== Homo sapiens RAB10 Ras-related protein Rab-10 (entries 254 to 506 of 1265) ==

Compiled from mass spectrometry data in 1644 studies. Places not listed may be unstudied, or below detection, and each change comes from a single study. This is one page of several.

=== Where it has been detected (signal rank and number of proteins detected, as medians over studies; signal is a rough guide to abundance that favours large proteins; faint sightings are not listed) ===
• sputum; rank 370 of 1800 (3 studies, 290 to 450)
• cervix; rank 180 of 460 (1 study)
• MCF7-TR cells; rank 480 of 3100 (1 study)
• OMM2.3 cells; rank 500 of 3300 (1 study)
• QH cells; rank 520 of 3500 (1 study)
• KM12SM cells; rank 710 of 6700 (1 study)
• thrombus; rank 370 of 1800 (2 studies, 260 to 480)
• osteoblasts; rank 750 of 7100 (1 study)
• pericytes; rank 720 of 6500 (1 study)
• KCNR cells; rank 830 of 8700 (1 study)
• OE33 cells; rank 600 of 4600 (2 studies, 390 to 820)
• MEG-01 cells; rank 760 of 7300 (2 studies, 560 to 970)
• WI-38 cells; rank 450 of 2500 (1 study)
• myocardium; rank 480 of 2800 (1 study)
• colon organoids; rank 520 of 3300 (3 studies, 280 to 760)
• PeTa cells; rank 550 of 3700 (1 study)
• keratinocytes; rank 580 of 4100 (6 studies, 270 to 1400)
• HUVEC; rank 710 of 6000 (7 studies, 440 to 2600)
• peripheral blood leukemia cells; rank 690 of 5600 (3 studies, 640 to 760)
• neuroblastoma cells; rank 360 of 1600 (3 studies, 310 to 1000)
• mature monocyte-derived dendritic cells (Homo sapiens with human herpesvirus 1); rank 560 of 3800 (1 study)
• white blood cells; rank 420 of 2100 (2 studies, 270 to 570)
• thoracic aorta; rank 760 of 6800 (1 study)
• subplate; rank 260 of 830 (1 study)
• esophagus; rank 480 of 2800 (6 studies, 120 to 1100)
• OVCAR-8 cells; rank 720 of 6000 (3 studies, 460 to 1000)
• A431 cells; rank 730 of 6200 (4 studies, 360 to 840)
• olfactory mucosa; rank 540 of 3300 (1 study)
• mature monocyte-derived dendritic cells; rank 570 of 3800 (1 study)
• pancreatic tumor; rank 660 of 5100 (4 studies, 410 to 1300)
• RPMI-8226 cells; rank 650 of 4900 (3 studies, 600 to 1100)
• H1688 cells; rank 430 of 2200 (1 study)
• ACH-3P cells; rank 470 of 2600 (1 study)
• left ventricle myocardium; rank 480 of 2700 (1 study)
• teratoma; rank 550 of 3400 (1 study)
• neutrophils; rank 500 of 2900 (5 studies, 200 to 1700)
• diffuse intrinsic pontine glioma cells; rank 480 of 2600 (1 study)
• SH-SY5Y cells; rank 790 of 7100 (16 studies, middle half 670 to 1100)
• Huh7 xenograft tumor (Homo sapiens with Mus musculus); rank 630 of 4400 (1 study)
• ChiPS4 cells; rank 590 of 3900 (1 study)
• skin mast cells; rank 510 of 2900 (1 study)
• MelJuSo cells; rank 670 of 5000 (2 studies, 490 to 860)
• LS1034 cells; rank 840 of 7900 (1 study)
• prostate; rank 480 of 2500 (4 studies, 410 to 1100)
• glioblastoma; rank 560 of 3400 (8 studies, middle half 290 to 800)
• ERα-CALUX cells; rank 660 of 4700 (1 study)
• patient-derived glioblastoma cells; rank 610 of 4100 (1 study)
• brainstem; rank 600 of 4000 (1 study)
• sonicate fluid; rank 500 of 2700 (1 study)
• monocyte-derived mature dendritic cells; rank 600 of 3900 (1 study)
• Mast97 cells; rank 900 of 8700 (1 study)
• premotor cortex; rank 580 of 3700 (1 study)
• astrocytes; rank 610 of 4000 (3 studies, 570 to 1100)
• BT40 cells; rank 660 of 4600 (1 study)
• endometrium; rank 600 of 4000 (1 study)
• pancreatic stroma; rank 430 of 2000 (1 study)
• astrocytes (Homo sapiens with Severe acute respiratory syndrome coronavirus 2); rank 720 of 5600 (1 study)
• skull; rank 630 of 4200 (2 studies, 550 to 700)
• bronchial epithelial cells; rank 580 of 3600 (2 studies, 570 to 600)
• bone marrow mesenchymal stem cells; rank 610 of 4000 (3 studies, 320 to 1100)
• articular chondrocytes; rank 820 of 7200 (1 study)
• SKM-1 cells; rank 750 of 6000 (1 study)
• intestinal epithelial cell monolayers; rank 720 of 5500 (1 study)
• U2OS cells; rank 680 of 4800 (20 studies, middle half 520 to 900)
• Flp-In T-REx 293 cells; rank 890 of 8300 (1 study)
• SD-1 cells; rank 740 of 5700 (1 study)
• SNU-C5 cells (Homo sapiens with Escherichia coli); rank 940 of 9100 (1 study)
• H1299 cells; rank 840 of 7300 (3 studies, 570 to 2200)
• skin fibroblasts; rank 630 of 4100 (8 studies, middle half 480 to 870)
• infrarenal aorta; rank 480 of 2300 (1 study)
• AC16 cells; rank 790 of 6500 (2 studies, 450 to 1100)
• thyroid gland; rank 620 of 4000 (3 studies, 520 to 1300)
• occipital artery; rank 640 of 4200 (1 study)
• subcutaneous adipose tissue; rank 620 of 3900 (3 studies, 290 to 1100)
• SK-MEL-239 cells; rank 680 of 4700 (1 study)
• cardiac fibroblasts; rank 560 of 3200 (2 studies, 210 to 920)
• C3A cells; rank 580 of 3400 (1 study)
• MCF10A cells; rank 750 of 5600 (9 studies, middle half 220 to 960)
• PL-21 cells; rank 760 of 5700 (1 study)
• pluripotent stem cells; rank 750 of 5600 (1 study)
• H441 cells; rank 870 of 7600 (3 studies, 210 to 1200)
• Expi293F cells; rank 580 of 3400 (1 study)
• bronchial epithelial cells (Homo sapiens with Severe acute respiratory syndrome coronavirus 2); rank 730 of 5400 (1 study)
• iPSC-derived myoblasts; rank 760 of 5700 (1 study)
• liver sinusoidal endothelial cells; rank 830 of 6800 (1 study)
• NB4 cells; rank 700 of 4900 (2 studies, 670 to 740)
• SKOV3-IP1 cells; rank 800 of 6300 (1 study)
• olfactory neuroepithelial cells; rank 550 of 2900 (1 study)
• OV81.2 cells; rank 860 of 7200 (1 study)
• adipocytes; rank 620 of 3700 (2 studies, 220 to 1000)
• colorectal tumor; rank 650 of 4000 (5 studies, 390 to 940)
• LPS141 cells; rank 830 of 6600 (1 study)
• gingival crevicular fluid (Homo sapiens with microbial community); rank 510 of 2500 (1 study)
• adipose tissue mast cells; rank 560 of 3000 (1 study)
• astrocytes (Homo sapiens with Human immunodeficiency virus 1 with Severe acute respiratory syndrome coronavirus 2); rank 760 of 5600 (1 study)
• exocrine pancreas parenchyma; rank 510 of 2500 (1 study)
• 22Rv1 cells; rank 730 of 5100 (9 studies, middle half 580 to 1100)
• spinal cord; rank 290 of 820 (1 study)
• MOLM-13 cells; rank 710 of 4800 (4 studies, 220 to 830)
• SNU-C5 cells; rank 920 of 8000 (1 study)
• A549-hACE2 cells (Homo sapiens with Severe acute respiratory syndrome coronavirus 2); rank 840 of 6700 (1 study)
• IMR-32 cells; rank 580 of 3200 (1 study)
• ABC-1 cells; rank 590 of 3300 (1 study)
• iPSC-derived cardiomyocytes; rank 800 of 6000 (7 studies, 540 to 2600)
• A375 cells; rank 780 of 5800 (15 studies, middle half 610 to 1000)
• SIG-M5 cells; rank 790 of 5800 (1 study)
• A673 cells; rank 800 of 5900 (2 studies, 770 to 820)
• ovarian clear cell carcinoma cells; rank 820 of 6100 (1 study)
• placenta; rank 470 of 2000 (2 studies, 170 to 760)
• A549-hACE2 cells; rank 860 of 6700 (1 study)
• ReN-derived astrocytes; rank 510 of 2300 (1 study)
• iPSC-derived cardiac cells; rank 870 of 6800 (1 study)
• QBI-293 cells; rank 880 of 7000 (1 study)
• KG-1a cells; rank 820 of 6000 (1 study)
• Ramos cells; rank 710 of 4500 (5 studies, 300 to 1200)
• stem cell-derived cardiomyocyte aggregates; rank 670 of 4000 (1 study)
• H4 neuroglioma cells; rank 630 of 3500 (1 study)
• liver spheroids; rank 650 of 3700 (2 studies, 610 to 690)
• LNCaP cells; rank 750 of 5000 (8 studies, middle half 570 to 980)
• breast cell lines; rank 520 of 2300 (1 study)
• monocytes; rank 580 of 2900 (4 studies, 390 to 1400)
• granulosa cells; rank 680 of 4000 (4 studies, 350 to 1200)
• red blood cells; rank 300 of 800 (4 studies, 180 to 320)
• MCF7 cells; rank 700 of 4200 (37 studies, middle half 440 to 950)
• peripheral blood AML blasts; rank 800 of 5500 (1 study)
• SeAx cells; rank 640 of 3500 (1 study)
• glioma stem cells; rank 910 of 7000 (3 studies, 780 to 1400)
• iPSC-derived macrophages; rank 730 of 4500 (4 studies, 480 to 850)
• A431/CCKBR cells; rank 640 of 3500 (1 study)
• GAMG cells; rank 910 of 7000 (2 studies, 440 to 1400)
• HFF-1 cells (Homo sapiens with Human betaherpesvirus 5); rank 770 of 5100 (1 study)
• SK-N-BE(2) cells (Homo sapiens with Human alphaherpesvirus 3); rank 820 of 5600 (1 study)
• myotubes; rank 550 of 2500 (3 studies, 480 to 630)
• lung adenocarcinoma cells; rank 920 of 7100 (2 studies, 860 to 980)
• NUGC cells; rank 520 of 2200 (1 study)
• neural stem cell spheroids; rank 560 of 2600 (1 study)
• CD34+ bone marrow cells; rank 700 of 4100 (1 study)
• DU145 cells; rank 870 of 6200 (2 studies, 630 to 1100)
• CD4+ T cells; rank 790 of 5200 (4 studies, 480 to 2100)
• mural thrombus; rank 460 of 1700 (1 study)
• podocytes; rank 570 of 2700 (2 studies, 520 to 630)
• SW620 cells; rank 790 of 5000 (6 studies, 66 to 2200)
• mesenchymal stem cells; rank 790 of 5100 (4 studies, 610 to 1200)
• appendix; rank 500 of 2000 (1 study)
• HL-60 cells; rank 820 of 5400 (5 studies, 330 to 2300)
• pancreatic islets; rank 770 of 4700 (3 studies, 430 to 910)
• RT-112 cells; rank 570 of 2600 (1 study)
• Flp-In 293 cells; rank 980 of 7700 (1 study)
• prostate cancer organoids; rank 950 of 7100 (1 study)
• JeKo-1 cells; rank 840 of 5500 (1 study)
• HepG2 cells; rank 860 of 5800 (21 studies, middle half 420 to 1100)
• MM6 cells; rank 870 of 5900 (1 study)
• T-REx-293 cells; rank 950 of 7100 (2 studies, 660 to 1200)
• HT-29 cells; rank 950 of 7100 (6 studies, 110 to 1800)
• MCF7 and T47D cells; rank 980 of 7400 (1 study)
• cholangiocytes; rank 980 of 7500 (1 study)
• placental villi; rank 650 of 3200 (1 study)
• kidney cortex; rank 780 of 4600 (2 studies, 560 to 1000)
• BEAS-2B cells; rank 570 of 2500 (3 studies, 310 to 620)
• OCI-AML3 cells; rank 750 of 4300 (3 studies, 280 to 2100)
• hCMEC/D3 cells; rank 850 of 5500 (2 studies, 830 to 880)
• midbrain organoids; rank 760 of 4400 (2 studies, 410 to 1100)
• monocyte-derived mature dendritic cells (Homo sapiens with Human alphaherpesvirus 1); rank 720 of 3900 (1 study)
• MIA PaCa-2 cells; rank 830 of 5100 (13 studies, middle half 720 to 960)
• cerebellar cortex; rank 390 of 1100 (2 studies, 360 to 420)
• HEK293T cells; rank 840 of 5300 (45 studies, middle half 660 to 1300)
• THP-1 cells; rank 780 of 4400 (19 studies, middle half 610 to 940)
• THP-1 macrophages; rank 660 of 3200 (11 studies, middle half 560 to 990)
• CHME3 cells; rank 720 of 3800 (1 study)
• mammary epithelial and breast cancer cell lines; rank 760 of 4300 (1 study)
• thyroid; rank 530 of 2100 (2 studies, 490 to 580)
• saliva; rank 390 of 1100 (2 studies, 220 to 560)
• monocyte-derived dendritic cells; rank 540 of 2100 (1 study)
• frontal cortex; rank 700 of 3500 (6 studies, 150 to 2100)
• cardiac organoids; rank 860 of 5200 (2 studies, 650 to 1100)
• cerebral organoids; rank 880 of 5400 (9 studies, middle half 630 to 1300)
• meninges; rank 630 of 2800 (2 studies, 510 to 750)
• Huh7 cells; rank 1000 of 7000 (12 studies, middle half 560 to 1200)
• soleus muscle; rank 820 of 4700 (2 studies, 590 to 1000)
• exocrine pancreas; rank 910 of 5800 (2 studies, 670 to 1200)
• endothelial colony forming cells; rank 1100 of 8300 (1 study)
• tonsil; rank 720 of 3600 (2 studies, 250 to 1200)
• monocyte-derived mature dendritic cells (Homo sapiens with Human alphaherpesvirus 2); rank 750 of 3900 (1 study)
• MM.1S cells; rank 910 of 5600 (8 studies, middle half 730 to 1200)
• OCI-AML2 cells; rank 880 of 5200 (2 studies, 740 to 1000)
• A549 cells (Homo sapiens with Severe acute respiratory syndrome coronavirus 2); rank 770 of 4100 (4 studies, 240 to 2000)
• SCaBER cells; rank 890 of 5400 (1 study)
• gastric tumor tissue; rank 470 of 1500 (1 study)
• dorsal subventricular zone; rank 340 of 770 (1 study)
• glioblastoma stem cells; rank 660 of 2900 (2 studies, 500 to 820)
• OVCAR-3 cells; rank 1000 of 7300 (3 studies, 800 to 1200)
• 2-cell embryo; rank 960 of 6100 (1 study)
• HCT116 cells; rank 880 of 5100 (34 studies, middle half 640 to 1300)
• tumor; rank 970 of 6200 (1 study)
• T47D cells; rank 800 of 4300 (8 studies, middle half 600 to 1700)
• SiHa cells (Homo sapiens with Human papillomavirus type 16); rank 780 of 3900 (1 study)
• heart; rank 730 of 3500 (4 studies, 470 to 1400)
• lung microvascular endothelial cells; rank 840 of 4600 (1 study)
• VM-Cub-1 cells; rank 610 of 2400 (1 study)
• UT-7 cells; rank 950 of 5900 (1 study)
• NB1 cells; rank 1100 of 8300 (2 studies, 440 to 1800)
• cortical neurons; rank 580 of 2200 (1 study)
• Huh-7 Lunet cells; rank 650 of 2700 (1 study)
• amniotic fluid cells; rank 590 of 2200 (2 studies, 270 to 910)
• MRC-5 cells; rank 740 of 3500 (3 studies, 660 to 1400)
• Huh7 cells (Homo sapiens with MERS coronavirus); rank 1000 of 6900 (1 study)
• duodenum; rank 460 of 1300 (2 studies, 450 to 460)
• lung; rank 700 of 3100 (11 studies, middle half 540 to 960)
• MDA-MB-468 cells; rank 940 of 5600 (5 studies, 690 to 1300)
• lung airway cells; rank 490 of 1500 (1 study)
• pancreatic duct-like organoids; rank 910 of 5200 (2 studies, 790 to 1000)
• induced pluripotent stem cells; rank 1100 of 7000 (20 studies, middle half 620 to 1400)
• ocular surface; rank 500 of 1600 (1 study)
• SCC61 cells; rank 730 of 3300 (1 study)
• SK-MEL-2 cells; rank 1000 of 6600 (1 study)
• intracellular in epithelial cells (Pseudomonas aeruginosa with Homo sapiens); rank 830 of 4200 (1 study)
• pleura; rank 950 of 5500 (1 study)
• HepaRG cells; rank 600 of 2200 (3 studies, 550 to 860)
• circulating osteoprogenitor cells; rank 680 of 2900 (1 study)
• OMM2.5 cells; rank 740 of 3400 (1 study)
• embryoid bodies; rank 1100 of 7200 (1 study)
• breast; rank 840 of 4200 (4 studies, 700 to 890)
• HEK293 Flp-In cells; rank 1200 of 8400 (1 study)
• ovarian carcinoma; rank 850 of 4400 (1 study)
• buccal epithelial cells; rank 270 of 440 (1 study)
• synovial fibroblasts; rank 820 of 4100 (2 studies, 430 to 1200)
• iPSC-derived cortical neurons; rank 960 of 5500 (2 studies, 910 to 1000)
• dermal lymphatic endothelial cells; rank 880 of 4600 (1 study)
• osteosarcoma cells; rank 1100 of 7100 (1 study)
• skeletal muscle; rank 600 of 2100 (17 studies, middle half 510 to 810)
• jejunal enteroids; rank 1100 of 6700 (1 study)
• brown adipocytes; rank 720 of 3100 (1 study)
• WM239A cells; rank 1100 of 7200 (1 study)
• SK-OV-3 cells; rank 860 of 4400 (4 studies, 320 to 1400)
• OKF6/TERT1 cells; rank 840 of 4100 (1 study)
• pericytes (Homo sapiens with Human immunodeficiency virus 1 with Severe acute respiratory syndrome coronavirus 2); rank 1000 of 6500 (1 study)
• visceral adipose tissue; rank 630 of 2400 (2 studies, 620 to 650)
• OCI-AML5 cells; rank 1000 of 5900 (1 study)
• 143B cells; rank 880 of 4500 (1 study)
• giant cell tumor of bone cells; rank 1100 of 7000 (1 study)
• femoral artery; rank 790 of 3600 (1 study)
• HEK293A cells; rank 870 of 4400 (1 study)
• MDA-MB-231 cells; rank 840 of 4200 (39 studies, middle half 670 to 1100)
• Ewing sarcoma xenograft tumors (Homo sapiens with Mus musculus); rank 990 of 5600 (1 study)
• NLF cells; rank 790 of 3600 (1 study)
• HLE-B3 cells; rank 900 of 4600 (1 study)
• NCI-H838 cells; rank 740 of 3100 (1 study)
• Jurkat cells; rank 1000 of 5900 (18 studies, middle half 690 to 1400)
• intervertebral disc (Homo sapiens with Mycobacterium tuberculosis); rank 500 of 1400 (1 study)
• HFF-1 cells; rank 910 of 4700 (4 studies, 540 to 1100)
• colon mucosa; rank 820 of 3700 (4 studies, 510 to 900)
• CD34+ hematopoietic stem/progenitor cells; rank 1100 of 7000 (1 study)
• HEK293 cells; rank 980 of 5400 (51 studies, middle half 720 to 1400)